EXO70A1 (Exocyst complex component EXO70A1), Arabidopsis thaliana

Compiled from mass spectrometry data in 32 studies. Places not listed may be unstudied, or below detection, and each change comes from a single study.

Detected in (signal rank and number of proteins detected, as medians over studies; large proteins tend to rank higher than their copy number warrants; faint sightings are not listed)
- seed | #1700 of 7800 (1 study)
- leaf epidermis | #1300 of 3700 (1 study)
- leaf epidermis (Arabidopsis thaliana with Fusarium graminearum) | #1500 of 3600 (1 study)
- leaf | #1800 of 3500 (4 studies, 1400 to 2600)
- root | #2500 of 5700 (6 studies, 1300 to 3800)
- seedling | #2700 of 4900 (11 studies, middle half 2100 to 3100)
- whole plant | #3100 of 5600 (4 studies, 2200 to 3700)
- cell suspension culture | #3000 of 4800 (1 study)

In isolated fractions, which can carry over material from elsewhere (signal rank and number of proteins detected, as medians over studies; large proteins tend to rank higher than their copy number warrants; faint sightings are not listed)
- cultured cells, clathrin-coated vesicles | #400 of 3400 (1 study)
- seed, monosomes | #1400 of 5900 (1 study)
- seed, polysomes | #1400 of 6400 (1 study)

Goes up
- 150 mM NaCl for 2 days vs untreated, in Col-0 — seedlings of Arabidopsis thaliana Col-0 — 2.8x (n=3)

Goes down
- imbibed (48 h) vs after-ripened seeds, monosomal fraction — seeds of Arabidopsis thaliana accession Cvi-0 — 2.2x (n=3)
- nitrogen starvation vs control with nitrogen, in atg5 knockout — Arabidopsis thaliana plants — 1.8x (n=4)

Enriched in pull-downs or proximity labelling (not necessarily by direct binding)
- CASP1-TurboID vs cytosolic TurboID — streptavidin pull-downs from roots of Arabidopsis thaliana seedlings fed biotin — 14x (n=3)

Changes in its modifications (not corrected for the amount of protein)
- K356 ubiquitination (K-ε-GG) (Q9LZD3): dexamethasone (10 µM, 6 h, VND7 induction) vs mock, in VND7-VP16-GR line — 10-day-old Arabidopsis thaliana seedlings — 3.1x higher (n=4)
- S540 phosphorylation (Q9LZD3): phosphite vs phosphate-starved — Arabidopsis thaliana suspension cell cultures — 6.8x lower (n=3)